Title: Drosophila melanogaster Uncharacterized protein, isoform D (Dmel\CG18135)

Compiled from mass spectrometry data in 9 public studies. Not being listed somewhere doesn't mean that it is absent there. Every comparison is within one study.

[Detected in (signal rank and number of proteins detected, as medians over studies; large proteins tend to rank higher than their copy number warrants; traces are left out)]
* head | rank 750 of 5100 (2 studies, 190 to 1300)
* whole body | rank 980 of 4300 (2 studies, 830 to 1100)
* flight muscle | rank 710 of 2200 (1 study)
* prepupa | rank 1800 of 6900 (1 study)
* larva | rank 1800 of 5100 (2 studies, 910 to 2700)

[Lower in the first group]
* POLγ exonuclease-deficient mtDNA mutator vs tamas wild-type control, in fat body of third instar Drosophila melanogaster larvae: 1.7× (n=4)
* P. entomophila infection (16 h) vs uninfected, in dissected guts of adult male Drosophila melanogaster: 1.6× (n=5)
* heterozygous atg2 mutation vs mtDNA mutator alone, in whole third instar Drosophila melanogaster larvae: 1.7× (n=4)
* heterozygous dilp1 mutation vs mtDNA mutator alone, in whole third instar Drosophila melanogaster larvae: 2× (n=4)
* 0 h RPF vs -4 h RPF, in midguts of w1118 Drosophila melanogaster animals: 2.1× (n=4)

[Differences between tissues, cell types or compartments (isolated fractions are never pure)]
* jump muscle vs flight muscle, in Drosophila melanogaster: 1.3× higher (n=2)